**Solanum lycopersicum LOC101250927, Chaperonin CPN60-2, mitochondrial [A0A3Q7I956]**

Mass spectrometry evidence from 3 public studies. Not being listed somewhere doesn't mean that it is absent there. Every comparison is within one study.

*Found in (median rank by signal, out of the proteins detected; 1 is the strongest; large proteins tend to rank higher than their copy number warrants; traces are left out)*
* stamen | rank 190 of 2100 (1 study)
* leaf | rank 190 of 2100 (1 study)

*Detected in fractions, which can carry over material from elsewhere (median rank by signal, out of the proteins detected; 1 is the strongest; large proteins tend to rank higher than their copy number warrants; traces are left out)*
* phloem exudate | rank 450 of 1900 (1 study)